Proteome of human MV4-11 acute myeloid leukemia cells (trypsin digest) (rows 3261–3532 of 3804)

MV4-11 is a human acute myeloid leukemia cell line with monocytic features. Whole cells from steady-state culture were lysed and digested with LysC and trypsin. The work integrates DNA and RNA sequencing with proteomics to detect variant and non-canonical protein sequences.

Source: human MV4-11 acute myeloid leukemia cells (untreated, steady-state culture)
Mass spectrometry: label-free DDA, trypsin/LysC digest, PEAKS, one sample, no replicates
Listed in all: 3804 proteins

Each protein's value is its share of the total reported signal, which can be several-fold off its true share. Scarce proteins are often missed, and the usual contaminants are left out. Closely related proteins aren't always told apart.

symbol	protein name	abundance (ppm)
TTC19	Tetratricopeptide repeat protein 19, mitochondrial	5.5
TCF25	Ribosome quality control complex subunit TCF25	5.5
MAP3K20	Mitogen-activated protein kinase kinase kinase 20	5.5
CTBS	Di-N-acetylchitobiase	5.5
PIP4P1	Type 1 phosphatidylinositol 4,5-bisphosphate 4-phosphatase	5.5
ACP2	Lysosomal acid phosphatase	5.5
EIF1AD	Probable RNA-binding protein EIF1AD	5.5
VRK3	Serine/threonine-protein kinase VRK3	5.5
SPAG5	Sperm-associated antigen 5	5.5
PDPK1	3-phosphoinositide-dependent protein kinase 1	5.5
SLC7A11	Cystine/glutamate transporter	5.5
UQCC2	Ubiquinol-cytochrome c reductase complex assembly factor 2	5.4
PTPN11	Tyrosine-protein phosphatase non-receptor type 11	5.4
WDR91	WD repeat-containing protein 91	5.4
POGLUT3	Protein O-glucosyltransferase 3	5.4
DHTKD1	2-oxoadipate dehydrogenase complex component E1	5.4
SNRK	SNF-related serine/threonine-protein kinase	5.4
CLASP2	CLIP-associating protein 2	5.4
CUSTOS	Protein CUSTOS	5.4
RASA3	Ras GTPase-activating protein 3	5.4
SCAF1	Splicing factor, arginine/serine-rich 19	5.4
CIAO2A	Cytosolic iron-sulfur assembly component 2A	5.4
EIF1AY	Eukaryotic translation initiation factor 1A, Y-chromosomal	5.4
FOCAD	Focadhesin	5.4
KDM6A	Lysine-specific demethylase 6A	5.4
SYTL1	Synaptotagmin-like protein 1	5.4
ERGIC1	Endoplasmic reticulum-Golgi intermediate compartment protein 1	5.4
RAB4B	Ras-related protein Rab-4B	5.4
SNIP1	Smad nuclear-interacting protein 1	5.3
ATP11B	Phospholipid-transporting ATPase IF	5.3
BORCS6	BLOC-1-related complex subunit 6	5.3
RAP2B	Ras-related protein Rap-2b	5.3
MRPS26	Small ribosomal subunit protein mS26	5.3
ADAP1	Arf-GAP with dual PH domain-containing protein 1	5.3
TRIOBP	TRIO and F-actin-binding protein	5.3
B3GAT3	Galactosylgalactosylxylosylprotein 3-beta-glucuronosyltransferase 3	5.3
SLC52A2	Solute carrier family 52, riboflavin transporter, member 2	5.3
EPHB1	Ephrin type-B receptor 1	5.3
FTO	Alpha-ketoglutarate-dependent dioxygenase FTO	5.3
DPY19L3	Protein C-mannosyl-transferase DPY19L3	5.3
RDH14	Retinol dehydrogenase 14	5.3
ITPRID2	Protein ITPRID2	5.3
SLC5A3	Sodium/myo-inositol cotransporter	5.3
TFIP11	Tuftelin-interacting protein 11	5.3
UQCR10	Cytochrome b-c1 complex subunit 9	5.3
FIBP	Acidic fibroblast growth factor intracellular-binding protein	5.2
SGF29	SAGA-associated factor 29	5.2
CDKN2C	Cyclin-dependent kinase 4 inhibitor C	5.2
TAF6	Transcription initiation factor TFIID subunit 6	5.2
STRBP	Spermatid perinuclear RNA-binding protein	5.2
MED10	Mediator of RNA polymerase II transcription subunit 10	5.2
GPATCH4	G patch domain-containing protein 4	5.2
RBIS	Ribosomal biogenesis factor	5.2
TEX2	Testis-expressed protein 2	5.2
GPAT4	Glycerol-3-phosphate acyltransferase 4	5.2
NEDD9	Enhancer of filamentation 1	5.2
ALG11	GDP-Man:Man(3)GlcNAc(2)-PP-Dol alpha-1,2-mannosyltransferase	5.2
ZNF687	Zinc finger protein 687	5.2
TBC1D10B	TBC1 domain family member 10B	5.2
OPA3	Optic atrophy 3 protein	5.2
MTMR6	Phosphatidylinositol-3,5-bisphosphate 3-phosphatase MTMR6	5.2
SRP54	Signal recognition particle subunit SRP54	5.2
TRIP11	Thyroid receptor-interacting protein 11	5.1
OGFOD1	Prolyl 3-hydroxylase OGFOD1	5.1
MIX23	Protein MIX23	5.1
SYT2	Synaptotagmin-2	5.1
CEP350	Centrosome-associated protein 350	5.1
METAP2	Methionine aminopeptidase 2	5.1
ARMCX3	Armadillo repeat-containing X-linked protein 3	5.1
FSAF1	40S small subunit processome assembly factor 1	5.1
NUP42	Nucleoporin NUP42	5.1
RNF138	E3 ubiquitin-protein ligase RNF138	5.1
SLC39A10	Zinc transporter ZIP10	5.1
ATPAF2	ATP synthase mitochondrial F1 complex assembly factor 2	5.1
KRT87P	Putative keratin-87 protein	5
NPEPL1	Probable aminopeptidase NPEPL1	5
LRRC25	Leucine-rich repeat-containing protein 25	5
DOK1	Docking protein 1	5
PODXL	Podocalyxin	5
DNAJC5	DnaJ homolog subfamily C member 5	5
KPNA1	Importin subunit alpha-5	5
GNAZ	Guanine nucleotide-binding protein G(z) subunit alpha	5
TOM1	Target of Myb1 membrane trafficking protein	5
CIT	Citron Rho-interacting kinase	5
CNTRL	Centriolin	5
NRF1	Nuclear respiratory factor 1	4.9
CLPTM1	Putative lipid scramblase CLPTM1	4.9
TFB2M	Dimethyladenosine transferase 2, mitochondrial	4.9
FAM98A	Protein FAM98A	4.9
TREX1	Three-prime repair exonuclease 1	4.9
BAHCC1	BAH and coiled-coil domain-containing protein 1	4.9
DUSP12	Dual specificity protein phosphatase 12	4.9
ABCC4	ATP-binding cassette sub-family C member 4	4.9
FMR1	Fragile X messenger ribonucleoprotein 1	4.9
YRDC	Threonylcarbamoyl-AMP synthase	4.9
EP300	Histone acetyltransferase p300	4.9
EPHB3	Ephrin type-B receptor 3	4.9
TMEM192	Transmembrane protein 192	4.9
RBM7	RNA-binding protein 7	4.9
RCL1	RNA 3'-terminal phosphate cyclase-like protein	4.8
ADAR	Double-stranded RNA-specific adenosine deaminase	4.8
FADD	FAS-associated death domain protein	4.8
IREB2	Iron-responsive element-binding protein 2	4.8
GNE	Bifunctional UDP-N-acetylglucosamine 2-epimerase/N-acetylmannosamine kinase	4.8
HACL1	2-hydroxyacyl-CoA lyase 1	4.8
VAPB	Vesicle-associated membrane protein-associated protein B/C	4.8
BCKDK	Branched-chain alpha-ketoacid dehydrogenase kinase	4.8
TPRKB	EKC/KEOPS complex subunit TPRKB	4.8
NAT1	Arylamine N-acetyltransferase 1	4.8
NCKAP1L	Nck-associated protein 1-like	4.8
TMEM11	Transmembrane protein 11, mitochondrial	4.8
INTS7	Integrator complex subunit 7	4.7
AEBP2	Zinc finger protein AEBP2	4.7
HTT	Huntingtin	4.7
SMG9	Nonsense-mediated mRNA decay factor SMG9	4.7
CDCA3	Cell division cycle-associated protein 3	4.7
TASOR2	Protein TASOR 2	4.7
COG7	Conserved oligomeric Golgi complex subunit 7	4.7
HSCB	Iron-sulfur cluster co-chaperone protein HscB	4.7
EIF4EBP2	Eukaryotic translation initiation factor 4E-binding protein 2	4.7
SULT1A1	Sulfotransferase 1A1	4.7
LILRB2	Leukocyte immunoglobulin-like receptor subfamily B member 2	4.7
SELENBP1	Methanethiol oxidase	4.7
EIF2D	Eukaryotic translation initiation factor 2D	4.7
CCDC90B	Coiled-coil domain-containing protein 90B, mitochondrial	4.7
DCAF1	DDB1- and CUL4-associated factor 1	4.7
IFT25	Intraflagellar transport protein 25 homolog	4.7
THNSL1	Threonine synthase-like 1	4.7
MED28	Mediator of RNA polymerase II transcription subunit 28	4.7
APOL2	Apolipoprotein L2	4.6
EXOC3L4	Exocyst complex component 3-like protein 4	4.6
ADPGK	ADP-dependent glucokinase	4.6
MTFR1L	Mitochondrial fission regulator 1-like	4.6
PCIF1	mRNA (2'-O-methyladenosine-N(6)-)-methyltransferase	4.6
ELP6	Elongator complex protein 6	4.6
TRPM2	Transient receptor potential cation channel subfamily M member 2	4.6
UIMC1	BRCA1-A complex subunit RAP80	4.6
LSM5	U6 snRNA-associated Sm-like protein LSm5	4.6
LILRA2	Leukocyte immunoglobulin-like receptor subfamily A member 2	4.6
STAT1	Signal transducer and activator of transcription 1-alpha/beta	4.6
NDUFAF4	NADH dehydrogenase [ubiquinone] 1 alpha subcomplex assembly factor 4	4.6
ZCCHC8	Zinc finger CCHC domain-containing protein 8	4.5
TRAM1	Translocating chain-associated membrane protein 1	4.5
TRUB2	Pseudouridylate synthase TRUB2, mitochondrial	4.5
SNX20	Sorting nexin-20	4.5
ATP5MJ	ATP synthase F(0) complex subunit j, mitochondrial	4.5
CIB1	Calcium and integrin-binding protein 1	4.5
MRPL28	Large ribosomal subunit protein bL28m	4.5
DPYD	Dihydropyrimidine dehydrogenase [NADP(+)]	4.5
FRMD4A	FERM domain-containing protein 4A	4.5
PIP5K1C	Phosphatidylinositol 4-phosphate 5-kinase type-1 gamma	4.5
GATB	Glutamyl-tRNA(Gln) amidotransferase subunit B, mitochondrial	4.5
COG5	Conserved oligomeric Golgi complex subunit 5	4.5
SPG7	Mitochondrial inner membrane m-AAA protease component paraplegin	4.5
ZNF691	Zinc finger protein 691	4.5
MRPS24	Small ribosomal subunit protein uS3m	4.5
MTRR	Methionine synthase reductase	4.5
TOPBP1	DNA topoisomerase 2-binding protein 1	4.5
SRSF8	Serine/arginine-rich splicing factor 8	4.5
PIK3CB	Phosphatidylinositol 4,5-bisphosphate 3-kinase catalytic subunit beta isoform	4.4
GCFC2	Intron Large complex component GCFC2	4.4
TIMM21	Mitochondrial import inner membrane translocase subunit Tim21	4.4
NOTCH1	Neurogenic locus notch homolog protein 1	4.4
PAK1IP1	p21-activated protein kinase-interacting protein 1	4.4
RPS6KB1	Ribosomal protein S6 kinase beta-1	4.4
SEC11A	Signal peptidase complex catalytic subunit SEC11A	4.4
IRF2BP2	Interferon regulatory factor 2-binding protein 2	4.4
LETMD1	LETM1 domain-containing protein 1	4.4
MGAT1	Alpha-1,3-mannosyl-glycoprotein 2-beta-N-acetylglucosaminyltransferase	4.4
ATP6V0A1	V-type proton ATPase 116 kDa subunit a 1	4.4
NOL11	Nucleolar protein 11	4.4
STAM	Signal transducing adapter molecule 1	4.4
ENDOD1	Endonuclease domain-containing 1 protein	4.4
MAFG	Transcription factor MafG	4.4
CD84	SLAM family member 5	4.4
ZBTB1	Zinc finger and BTB domain-containing protein 1	4.4
SHPK	Sedoheptulokinase	4.3
ARHGAP26	Rho GTPase-activating protein 26	4.3
RANBP10	Ran-binding protein 10	4.3
RGPD2	RANBP2-like and GRIP domain-containing protein 2	4.3
BAG1	BAG family molecular chaperone regulator 1	4.3
RAI1	Retinoic acid-induced protein 1	4.3
ACTMAP	Actin maturation protease	4.3
SIKE1	Suppressor of IKBKE 1	4.3
AGPAT2	1-acyl-sn-glycerol-3-phosphate acyltransferase beta	4.3
ZFAND1	AN1-type zinc finger protein 1	4.3
POMK	Protein O-mannose kinase	4.3
IRF4	Interferon regulatory factor 4	4.3
E4F1	Transcription factor E4F1	4.3
F13A1	Coagulation factor XIII A chain	4.3
QSOX2	Sulfhydryl oxidase 2	4.3
CIAO1	Probable cytosolic iron-sulfur protein assembly protein CIAO1	4.3
RNF169	E3 ubiquitin-protein ligase RNF169	4.2
ROGDI	Protein rogdi homolog	4.2
MPEG1	Macrophage-expressed gene 1 protein	4.2
RNF181	E3 ubiquitin-protein ligase RNF181	4.2
ELOVL1	Very long chain fatty acid elongase 1	4.2
PPOX	Protoporphyrinogen oxidase	4.2
CEP43	Centrosomal protein 43	4.2
CRBN	Protein cereblon	4.2
EXOC7	Exocyst complex component 7	4.2
BRAP	BRCA1-associated protein	4.2
PNPLA6	Patatin-like phospholipase domain-containing protein 6	4.2
ASCC3	Activating signal cointegrator 1 complex subunit 3	4.2
PARP10	Protein mono-ADP-ribosyltransferase PARP10	4.2
CAAP1	Caspase activity and apoptosis inhibitor 1	4.2
DHX35	Probable ATP-dependent RNA helicase DHX35	4.2
C1D	Nuclear nucleic acid-binding protein C1D	4.2
MRPS10	Small ribosomal subunit protein uS10m	4.2
ATP6V1D	V-type proton ATPase subunit D	4.2
HAX1	HCLS1-associated protein X-1	4.1
EDRF1	Erythroid differentiation-related factor 1	4.1
URB1	Nucleolar pre-ribosomal-associated protein 1	4.1
CGAS	Cyclic GMP-AMP synthase	4.1
PTPN12	Tyrosine-protein phosphatase non-receptor type 12	4.1
CKMT1A	Creatine kinase U-type, mitochondrial	4.1
ASDURF	ASNSD1 upstream open reading frame protein	4.1
TSEN34	tRNA-splicing endonuclease subunit Sen34	4.1
SRCAP	Helicase SRCAP	4.1
RXRB	Retinoic acid receptor RXR-beta	4.1
ORC4	Origin recognition complex subunit 4	4.1
WDR81	WD repeat-containing protein 81	4.1
LPXN	Leupaxin	4.1
SCO2	Protein SCO2 homolog, mitochondrial	4.1
HAUS7	HAUS augmin-like complex subunit 7	4.1
CMIP	C-Maf-inducing protein	4.1
POM121	Nuclear envelope pore membrane protein POM 121	4.1
BLOC1S2	Biogenesis of lysosome-related organelles complex 1 subunit 2	4.1
ZFYVE1	Zinc finger FYVE domain-containing protein 1	4
PTGS1	Prostaglandin G/H synthase 1	4
CIAO2B	Cytosolic iron-sulfur assembly component 2B	4
MSRB2	Methionine-R-sulfoxide reductase B2, mitochondrial	4
EEF1AKMT1	EEF1A lysine methyltransferase 1	4
NUP98	Nuclear pore complex protein Nup98-Nup96	4
ABCB8	Mitochondrial potassium channel ATP-binding subunit	4
PDPR	Pyruvate dehydrogenase phosphatase regulatory subunit, mitochondrial	4
JMJD6	Bifunctional arginine demethylase and lysyl-hydroxylase JMJD6	4
MSI2	RNA-binding protein Musashi homolog 2	4
TMUB1	Transmembrane and ubiquitin-like domain-containing protein 1	4
RPL26	Large ribosomal subunit protein uL24	4
ARAF	Serine/threonine-protein kinase A-Raf	4
TXN2	Thioredoxin, mitochondrial	4
BNIP3	BCL2/adenovirus E1B 19 kDa protein-interacting protein 3	4
KCTD5	BTB/POZ domain-containing protein KCTD5	4
RAMAC	RNA guanine-N7 methyltransferase activating subunit	4
INTS13	Integrator complex subunit 13	4
VPS13A	Intermembrane lipid transfer protein VPS13A	4
PTDSS1	Phosphatidylserine synthase 1	4
STAU2	Double-stranded RNA-binding protein Staufen homolog 2	4
NEGR1	Neuronal growth regulator 1	3.9
FRY	Protein furry homolog	3.9
POGZ	Pogo transposable element with ZNF domain	3.9
TSEN2	tRNA-splicing endonuclease subunit Sen2	3.9
OARD1	ADP-ribose glycohydrolase OARD1	3.9
MACO1	Macoilin	3.9
TSR3	18S rRNA aminocarboxypropyltransferase	3.9
PAAF1	Proteasomal ATPase-associated factor 1	3.9
TMEM106B	Transmembrane protein 106B	3.9
MSL3	MSL complex subunit 3	3.9
TTC5	Tetratricopeptide repeat protein 5	3.9
TSPAN31	Tetraspanin-31	3.9
RCN3	Reticulocalbin-3	3.9
INTS6	Integrator complex subunit 6	3.8
MLLT6	Protein AF-17	3.8
GPN1	GPN-loop GTPase 1	3.8
URB2	Unhealthy ribosome biogenesis protein 2 homolog	3.8
MRGBP	MRG/MORF4L-binding protein	3.8
CSF2RA	Granulocyte-macrophage colony-stimulating factor receptor subunit alpha	3.8
PTGR1	Prostaglandin reductase 1	3.8
ANAPC5	Anaphase-promoting complex subunit 5	3.8
GGT5	Glutathione hydrolase 5 proenzyme	3.8
GNPNAT1	Glucosamine 6-phosphate N-acetyltransferase	3.8